# DVR1, 3,8-divinyl protochlorophyllide a 8-vinyl reductase, Chlamydomonas reinhardtii

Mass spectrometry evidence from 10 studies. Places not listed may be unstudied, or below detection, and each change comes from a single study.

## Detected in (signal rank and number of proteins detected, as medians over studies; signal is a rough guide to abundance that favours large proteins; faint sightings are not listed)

- cultured cells | no. 620 of 1900 (8 studies, middle half 520 to 740)

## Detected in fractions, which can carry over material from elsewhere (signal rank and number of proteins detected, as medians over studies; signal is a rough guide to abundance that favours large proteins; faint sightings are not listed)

- chloroplasts, low-density membrane | no. 39 of 210 (1 study)
- chloroplasts, thylakoid membranes | no. 89 of 380 (1 study)
- cultured cells, thylakoid membranes | no. 250 of 1300 (1 study)